At3g08943 – ARM repeat superfamily protein in Arabidopsis thaliana

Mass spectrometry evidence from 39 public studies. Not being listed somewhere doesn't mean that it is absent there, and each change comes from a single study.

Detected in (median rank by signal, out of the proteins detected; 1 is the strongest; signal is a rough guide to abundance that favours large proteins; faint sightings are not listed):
cultured cells  no. 670 of 5100 (2 studies, 550 to 790)
mature pollen  no. 580 of 3700 (1 study)
cell suspension culture  no. 800 of 4800 (1 study)
root  no. 1000 of 6600 (5 studies, 850 to 1700)
leaf epidermis  no. 940 of 3700 (1 study)
seed  no. 1500 of 7800 (1 study)
seedling  no. 1300 of 4900 (12 studies, middle half 1100 to 1500)
leaf epidermis (Arabidopsis thaliana with Fusarium graminearum)  no. 1300 of 3600 (1 study)
dry seed  no. 1200 of 2800 (1 study)
whole plant  no. 1600 of 4600 (5 studies, 960 to 2700)
rosette  no. 1500 of 3800 (3 studies, 890 to 2400)
embryo  no. 1100 of 1900 (1 study)
shoot  no. 1900 of 4800 (4 studies, 1400 to 2900)
seedling (Arabidopsis thaliana with Actinacidiphila bryophytorum)  no. 1400 of 2400 (1 study)
seedling (Arabidopsis thaliana with Actinacidiphila cocklensis)  no. 1500 of 2400 (1 study)
leaf  no. 1900 of 2800 (3 studies, 1800 to 2000)

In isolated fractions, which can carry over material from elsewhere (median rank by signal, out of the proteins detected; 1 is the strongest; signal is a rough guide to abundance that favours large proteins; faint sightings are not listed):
cell suspension culture, soluble fraction  no. 460 of 6000 (1 study)
seed, polysomes  no. 1500 of 5300 (1 study)
seed, monosomes  no. 1800 of 6300 (1 study)

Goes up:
rosette leaves of hydroponically grown Arabidopsis thaliana Col-0 plants | iron deficiency vs control | 2.7× (n=4)
rosette leaves of hydroponically grown Arabidopsis thaliana Col-0 plants | simultaneous copper and iron deficiency vs control | 2.9× (n=4)
whole seedlings of Arabidopsis thaliana Col-0 grown 3 days in the dark | 48 h white light vs 0 h (etiolated) | 2.1× (n=3)
whole seedlings of Arabidopsis thaliana Col-0 grown 3 days in the dark | 72 h white light vs 0 h (etiolated) | 2.1× (n=3)
whole seedlings of Arabidopsis thaliana Col-0 grown 3 days in the dark | 96 h white light vs 0 h (etiolated) | 2.6× (n=3)

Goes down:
seeds of Arabidopsis thaliana accession Cvi-0 vs seeds of Arabidopsis thaliana accession Col-0 | Cvi-0 vs Col-0, imbibed seeds, monosomal fraction | 2× (n=3)